Uncharacterized protein (G3V9J1), Rattus norvegicus

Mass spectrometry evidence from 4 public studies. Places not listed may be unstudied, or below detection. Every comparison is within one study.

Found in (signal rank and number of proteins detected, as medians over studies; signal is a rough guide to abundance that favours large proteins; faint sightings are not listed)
cerebrospinal fluid	rank 610 of 990 (1 study)
heart	rank 2900 of 6700 (1 study)
heart primordium	rank 3200 of 7200 (1 study)
primitive heart tube	rank 3900 of 7100 (1 study)

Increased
neonatal estradiol benzoate only vs control, at postnatal day 145 [blood plasma of adult Sprague Dawley rats depleted of abundant proteins, collected at postnatal day 145]: 1.8x (n=4)